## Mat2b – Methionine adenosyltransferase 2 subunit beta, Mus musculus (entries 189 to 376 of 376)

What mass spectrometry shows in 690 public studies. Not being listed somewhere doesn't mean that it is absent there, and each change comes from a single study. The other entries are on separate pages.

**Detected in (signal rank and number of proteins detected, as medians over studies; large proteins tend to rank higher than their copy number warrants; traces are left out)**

• primary hepatocytes: rank 1700 of 4900 (2 studies, 1500 to 1900)
• pancreatic islets: rank 2100 of 7200 (4 studies, 1500 to 2600)
• gonadal white adipocytes: rank 2200 of 7600 (1 study)
• stomach: rank 2200 of 7700 (3 studies, 1500 to 3400)
• cortico-hippocampal neurons: rank 1500 of 3800 (1 study)
• mIMCD-3 cells: rank 1800 of 5100 (2 studies, 1300 to 2300)
• skeletal muscle: rank 1500 of 3700 (11 studies, middle half 1300 to 1600)
• CT26 cells: rank 1200 of 2100 (1 study)
• C2C12 myotubes: rank 1500 of 3700 (4 studies, 1100 to 2000)
• bone marrow neutrophils: rank 1600 of 4000 (3 studies, 1300 to 2100)
• cortical neurons: rank 1800 of 5200 (8 studies, middle half 1400 to 2400)
• lineage-negative bone marrow cells: rank 1600 of 4000 (1 study)
• J774A.1 cells: rank 2000 of 5900 (1 study)
• LLC cells: rank 1900 of 5500 (1 study)
• prostate: rank 1400 of 3100 (2 studies, 1400 to 1500)
• bone marrow monocytes: rank 1700 of 4100 (1 study)
• lung: rank 2000 of 5700 (19 studies, middle half 1800 to 2300)
• calvaria: rank 1800 of 4600 (1 study)
• aorta: rank 1700 of 4200 (2 studies, 1600 to 1800)
• Pfa1 cells: rank 1700 of 4100 (1 study)
• right ventricle: rank 1800 of 4900 (3 studies, 1600 to 2500)
• alveolar macrophages: rank 1700 of 4000 (1 study)
• neural retina: rank 2100 of 6200 (2 studies, 1600 to 2600)
• TtT/GF cells: rank 1200 of 2000 (1 study)
• soleus muscle: rank 1800 of 4800 (5 studies, 1400 to 2700)
• osteoclasts: rank 1600 of 3400 (1 study)
• cardiac endothelial cells: rank 1200 of 2100 (1 study)
• immortalized macrophages: rank 1600 of 3400 (2 studies, 910 to 2300)
• MutuDC cells: rank 2200 of 6400 (1 study)
• ileum: rank 2200 of 6100 (1 study)
• splenic CD4+ T cells: rank 1100 of 1700 (1 study)
• bone marrow-derived dendritic cells: rank 1600 of 3200 (1 study)
• heart: rank 1800 of 4200 (25 studies, middle half 1700 to 2100)
• colon crypt stem cells: rank 1100 of 1600 (1 study)
• lens fiber cells: rank 1300 of 2300 (1 study)
• prefrontal cortex: rank 2100 of 5600 (4 studies, 1300 to 2300)
• dentate gyrus granule cell layer: rank 1700 of 3700 (1 study)
• motor cortex: rank 1300 of 2100 (1 study)
• blood plasma: rank 1400 of 2400 (1 study)
• intestine: rank 2500 of 7600 (3 studies, 1900 to 2900)
• B cells: rank 2400 of 6800 (2 studies, 1800 to 2900)
• kidney (Mus musculus with Mouse kidney parvovirus): rank 1300 of 2100 (1 study)
• diaphragm: rank 2200 of 6100 (1 study)
• alveolar type 2 cells: rank 1800 of 3700 (1 study)
• C2C12 myoblasts: rank 1200 of 1700 (1 study)
• colon epithelial cells: rank 2200 of 5800 (4 studies, 1700 to 2700)
• spermatogonia: rank 2300 of 5900 (2 studies, 1400 to 3100)
• brain endothelial cells: rank 2100 of 4900 (4 studies, 1400 to 2500)
• fibroblasts: rank 2300 of 6400 (2 studies, 1900 to 2700)
• naive CD8+ T cells: rank 2000 of 4700 (2 studies, 1500 to 2500)
• γδT17 cells: rank 2300 of 6100 (1 study)
• MPC3 cells: rank 1500 of 2500 (1 study)
• cortical neurons (Mus musculus with West Nile virus): rank 2100 of 4800 (1 study)
• Th17 cells: rank 2000 of 4600 (2 studies, 1500 to 2500)
• LM3 cells: rank 2300 of 5800 (1 study)
• heart infarct border zone: rank 1600 of 2900 (1 study)
• hippocampal CA pyramidal cell layer: rank 1800 of 3800 (1 study)
• cerebrospinal fluid: rank 1600 of 2800 (1 study)
• skin: rank 1600 of 2700 (3 studies, 1400 to 1600)
• blood myeloid cells: rank 2400 of 6000 (1 study)
• large intestine: rank 2600 of 7300 (1 study)
• brainstem: rank 2200 of 5000 (2 studies, 2100 to 2200)
• renal proximal tubule cells: rank 1400 of 2000 (1 study)
• sublingual gland: rank 1900 of 3900 (1 study)
• B16 cells: rank 2300 of 5600 (1 study)
• lung tumor: rank 2200 of 5000 (2 studies, 2100 to 2400)
• lymph node T cells: rank 2600 of 7000 (1 study)
• mesangial cells: rank 1900 of 3500 (1 study)
• CLU177 cells: rank 2000 of 4100 (1 study)
• Hoxb8-derived neutrophils: rank 2000 of 3900 (1 study)
• testis: rank 2500 of 5900 (7 studies, 1300 to 3500)
• medial prefrontal cortex: rank 1600 of 2400 (1 study)
• submandibular gland: rank 2000 of 3900 (1 study)
• kidney medullary cells: rank 2100 of 4200 (1 study)
• glomerular endothelial cells: rank 2100 of 4000 (1 study)
• 3T3-L1 adipocytes: rank 1800 of 3000 (1 study)
• liver sinusoidal endothelial cells: rank 2700 of 6500 (1 study)
• granulosa cells: rank 1900 of 3200 (1 study)
• small intestine epithelium: rank 2200 of 4200 (2 studies, 2100 to 2400)
• hepatocytes: rank 2400 of 4900 (4 studies, 940 to 3800)
• forepaw: rank 2000 of 3500 (1 study)
• lymph node fibroblastic reticular cells: rank 1800 of 2800 (1 study)
• synovial fluid cells: rank 2000 of 3100 (1 study)
• small intestine: rank 2700 of 6000 (2 studies, 2700 to 2800)
• round spermatids: rank 2800 of 6100 (2 studies, 2700 to 2900)
• gonadal adipose tissue: rank 2900 of 6400 (1 study)
• mixed forebrain culture: rank 2100 of 3300 (1 study)
• Y1 cells: rank 2100 of 3400 (1 study)
• activated CD4+ T cells: rank 2400 of 4400 (1 study)
• sperm: rank 2500 of 4600 (2 studies, 2300 to 2700)
• back skin: rank 2200 of 3600 (1 study)
• MEF cells: rank 2700 of 5100 (1 study)
• blood basophils: rank 2300 of 3700 (1 study)
• spinal cord: rank 2200 of 3500 (3 studies, 1200 to 2400)
• spinal cord stem cell cultures: rank 2700 of 4900 (1 study)
• cultured hippocampal neurons: rank 2600 of 4400 (1 study)
• colon epithelium (Mus musculus with Citrobacter rodentium): rank 3200 of 6300 (1 study)
• GT1-7 cells: rank 2500 of 3700 (1 study)
• Th2 cells: rank 3500 of 7200 (2 studies, 2400 to 4600)
• bone marrow inflammatory monocytes: rank 3600 of 6700 (1 study)
• liver-recruited macrophages: rank 3200 of 4600 (1 study)

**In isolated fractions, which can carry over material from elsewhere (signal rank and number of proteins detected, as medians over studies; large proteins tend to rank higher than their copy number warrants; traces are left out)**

• bone marrow, cytoplasm: rank 720 of 7300 (1 study)
• cerebral cortex, cytosol: rank 780 of 8200 (1 study)
• liver, extracellular matrix: rank 510 of 2800 (1 study)
• hippocampus, cytosol: rank 860 of 7800 (1 study)
• embryonic stem cells, cytosol: rank 610 of 3300 (1 study)
• gastrocnemius muscle, soluble fraction: rank 840 of 4300 (1 study)
• hepatic stellate cells, cytosol: rank 740 of 3100 (1 study)
• small intestinal epithelial cells, cytosol: rank 950 of 4900 (1 study)
• embryonic stem cells, nucleus: rank 910 of 4200 (1 study)
• stem cells, chromatin: rank 960 of 4300 (1 study)
• C2C12 cells, cytoplasm: rank 1300 of 6900 (1 study)
• bone marrow neutrophils, neutrophil extracellular traps (Mus musculus with SFTS virus): rank 1200 of 4200 (1 study)
• cerebral cortex, synaptosomes: rank 1700 of 8100 (1 study)
• brain microvessels, microvascular fragments: rank 1800 of 9100 (1 study)
• bone marrow neutrophils, neutrophil extracellular traps: rank 1300 of 4600 (1 study)
• bone marrow, membranes: rank 1800 of 8900 (1 study)
• liver, cytoplasm: rank 1600 of 6600 (1 study)
• cerebral cortex, synaptoneurosomes: rank 1900 of 8600 (1 study)
• hippocampus, synaptosomes: rank 2000 of 8100 (1 study)
• kidney, nuclear extract: rank 1900 of 7200 (1 study)
• liver, nuclear extract: rank 1900 of 6500 (1 study)

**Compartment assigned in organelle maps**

• cytoplasm: liver

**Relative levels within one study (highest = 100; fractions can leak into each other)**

• metaphase II oocytes 100, germinal vesicle oocytes 92, 1-cell embryo 89, 2-cell embryo 66, down to blastocyst 22
• liver 100, brain 45, kidney 44
• spleen 100, thymus 91, lung 41, kidney 32
• late 1-cell embryo 100, MII oocytes 99, late 2-cell embryo 83, 4-cell embryo 74, down to blastocyst 32
• microglia 100, cultured microglia 45, BV-2 cells 38
• skeletal muscle 100, brain 80, large intestine 79, bone marrow 78, down to liver 44
• fractions of neural stem cells: cytosol 100, whole 43, nucleus 4
• fractions of 4T1 cells: large extracellular vesicles 100, small extracellular vesicles 86, 2800 g pellet 74, blebbisomes 47, down to motile vesicles 22

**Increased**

• trametinib plus nintedanib (3 days) vs untreated [secreted proteins in concentrated culture supernatant of mouse 9091 pancreatic cancer cells]: 8.4-fold (n=3)
• trametinib plus nintedanib (7 days) vs untreated [secreted proteins in concentrated culture supernatant of mouse 9091 pancreatic cancer cells]: 5.8-fold (n=3)
• midostaurin (100 nM, 24 h) vs untreated [subcellular fractions of mouse Ba/F3 cells expressing FLT3-ITD in the juxtamembrane domain]: 1.9-fold (n=3)
• 4 weeks vs 1 week of age [brain of C57BL/6J mice]: 1.6-fold (n=9)
• day 3 vs day 0 of reprogramming, wild-type [mouse embryonic fibroblasts and early iPSC colonies during reprogramming with Yamanaka factors]: 2.2-fold (n=3)
• day 3 vs day 0 of reprogramming, CYLD-deficient [mouse embryonic fibroblasts and early iPSC colonies during reprogramming with Yamanaka factors]: 2.5-fold (n=3)
• medium from Atg7 knockout adipocytes vs medium from wild type adipocytes, both on high-fat diet [medium conditioned for 24 h by gonadal white adipose tissue adipocytes from high-fat-diet-fed mice]: 1.7-fold (n=4)
• hepatocyte-specific Atg7 knockout vs control [cytoplasmic fraction of livers from 3-month-old C57BL/6 mice]: 1.7-fold
• Ndufs4 knockout vs non-targeting control [allograft tumors of mouse melanoma cells grown in C57BL/6 mice]: 1.3-fold (n=4)
• postnatal day 15 vs day 10 [oocytes isolated from mouse ovaries]: 2.7-fold (n=6)
• metaphase I vs germinal vesicle stage [fully grown oocytes of adult mice]: 17-fold (n=2)
• 24 h 2D culture of primary hepatocytes vs whole liver [primary hepatocytes isolated from liver of adult male C57BL/6NTac mice and 2D-cultured vs liver of adult male C57BL/6NTac mice]: 2.9-fold (n=8)
• DMXAA (4 h) vs DMSO [serum-free conditioned medium of mouse RAW264.7 macrophage cells]: 1.9-fold (n=3)
• IFN-γ activation vs resting [phagosomes isolated from RAW264.7 mouse macrophages]: quantified only in IFN-γ (n=3)

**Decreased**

• TLR9 ligand added vs none, in wild-type B cells stimulated with anti-IgM and anti-CD40 [splenic CD23+ B cells from mice, purified and stimulated in vitro]: 1.4-fold (n=4)
• TLR9 ligand added vs none, in Rock1 knockout B cells stimulated with anti-IgM and anti-CD40 [splenic CD23+ B cells from mice, purified and stimulated in vitro]: 1.3-fold (n=4)
• blastocyst vs full-grown oocyte [blastocysts from C57BL/6J female x PWK/PhJ male mice, cultured in vitro from 8-cell embryos vs full-grown oocytes of C57BL/6J female mice]: 6.5-fold (n=2)
• sorafenib vs DMSO [C2C12 mouse myotubes]: 2.2-fold (n=3)
• CD3/CD28 activation for 48 h vs non-stimulated, empty vector [primary CD4+ T cells from mice transduced with an empty vector]: 2-fold (n=4)
• CD3/CD28 stimulation for 48 h vs not stimulated, Foxk1 knockout [CD8+ T cells from wild-type mice]: 1.7-fold (n=4)
• germ-free vs conventional microbiota [cecum of adult female C57BL/6J mice]: 1.7-fold (n=7)
• wild-type C. rodentium-attached cells (6 dpi) vs uninfected [EpCAM+ colonic epithelial cells sorted from distal colon of C57BL/6 mice]: 2-fold (n=3)
• CRM12 C. rodentium-attached cells (6 dpi) vs uninfected [EpCAM+ colonic epithelial cells sorted from distal colon of C57BL/6 mice]: 2.4-fold (n=3)
• CYLD-deficient vs wild-type, day 4 of reprogramming [mouse embryonic fibroblasts and early iPSC colonies during reprogramming with Yamanaka factors]: 1.5-fold (n=3)
• COX10 knockout vs wild type [gastrocnemius muscle of adult male mice]: 2.1-fold (n=3)
• day 4 neutrophils vs day 0 progenitors, control cells [neutrophils differentiated from mouse Hoxb8 cells for 4 days vs mouse Hoxb8 cell-derived progenitors, before differentiation]: 1.5-fold (n=3)
• Kras G12D induction (doxycycline 24 h) vs uninduced [RNA-crosslinked protein interface fraction (OOPS) of mouse iKras pancreatic ductal adenocarcinoma cells]: 1.6-fold (n=6)
• wild-type Citrobacter rodentium infection vs uninfected [intestinal epithelial cells isolated from the colon of mice]: 1.6-fold (n=2)
• SEKI melanoma xenograft cachexia vs tumour-free controls, females [liver of BALB/c nude mice]: 1.4-fold (n=2)
• p62 T352A knock-in vs p62 wild type, both with hepatocyte Atg7 knockout [cytoplasmic fraction of livers from 3-month-old C57BL/6 mice]: 1.5-fold
• 450 mOsm/l medium vs 350 mOsm/l control, both at 37 °C [quiescent primary lung fibroblasts from mice, grown to confluence in culture]: 1.3-fold (n=2)
• IL-4 and IL-33 vs untreated [cultured primary mouse mast cells]: 1.6-fold (n=4)
• 4F mini-oocytes (day 21) vs in vivo fully grown oocytes [oocyte-like cells (mini-oocytes) induced in culture from mouse embryonic stem cells vs fully grown oocytes collected from ovaries of mice]: 2.8-fold (n=3)
• 8F mini-oocytes (day 21) vs in vivo fully grown oocytes [oocyte-like cells (mini-oocytes) induced in culture from mouse embryonic stem cells vs fully grown oocytes collected from ovaries of mice]: 3.5-fold (n=3)
• siRNA knockdown vs negative control siRNA [cultured NG2-positive pericytes from mouse skin]: 2.4-fold (n=3)
• zygotene vs leptotene spermatocytes [sorted male germ cells from mouse testis]: 1.9-fold (n=3)
• activated (CD11a-positive) vs control (CD11a-negative) CD4+ T cells, in P2rx7 knockout mice [flow-sorted splenic CD4+ T cells from Plasmodium chabaudi-infected mice at day 6 of infection]: 1.5-fold (n=3)
• smooth muscle-specific LRP1 knockout vs wild type [superior mesenteric artery of 14-week-old mice]: quantified only in wild type (n=4)
• exercise training vs sedentary [triceps muscle of mice]: 1.5-fold (n=5)

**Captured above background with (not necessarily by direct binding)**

• Aldh1l1-TurboID astrocyte pull-down vs no-TurboID control pull-down [streptavidin pull-downs from cortex of adult mice]: 5.2-fold (n=5)
• anti-SPOCD1 IP vs control rabbit serum IP, wild-type testes [immunoprecipitates from E16.5 foetal testes of mice]: quantified only in SPOCD1 IP wild-type (n=3)
• anti-SPOCD1 IP from K464A mutant testes vs control rabbit serum IP [immunoprecipitates from E16.5 foetal testes of mice]: quantified only in SPOCD1 IP K464A (n=3)

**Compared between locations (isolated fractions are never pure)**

• MoVes vs small EVs [extracellular vesicles from mouse 4T1 breast cancer cells]: 3.4-fold lower (n=3)
• MoVes vs large EVs [extracellular vesicles from mouse 4T1 breast cancer cells]: 5.2-fold lower (n=3)
• brain capillary fraction vs whole brain lysate [Mus musculus]: 2.4-fold lower (n=4)
• nuclear extract vs cytosolic fraction [fractions of E14 mouse embryonic stem cells]: 5.5-fold lower (n=2)
• liver vs brain [Mus musculus]: 2.2-fold higher (n=2)
• lung vs liver, ZT10 [Mus musculus nuclear extract]: 1.9-fold lower (n=3)
• nucleus vs whole cell input [mouse neural stem cells]: 9.3-fold lower (n=4)
• nucleus vs cytosol [mouse neural stem cells]: 22-fold lower (n=4)
• outer nuclear layer vs photoreceptor segments, in control mice [Mus musculus]: 1.8-fold higher (n=6)
• epithelial cell-enriched fraction vs whole jejunum tissue [Mus musculus]: 1.7-fold lower (n=9)
• TIS vs parental cell lysate [Mus musculus T-cell blasts]: quantified only in CD4 T cells (n=3)
• TIS vs parental cell lysate [Mus musculus T-cell blasts]: 8.3-fold lower (n=3)
• exosomes vs parental cell lysate [Mus musculus T-cell blasts]: 3.7-fold lower (n=3)

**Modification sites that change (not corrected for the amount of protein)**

• S282 phosphorylation (Q99LB6): TrkC D240A;D242A knock-in vs wild type [cortex of 4-6 week-old mice]: 1.5-fold lower (n=4)
• S282 phosphorylation (Q99LB6): long-acting glucagon analogue vs vehicle, chow diet [liver of mice]: 5.2-fold lower (n=4)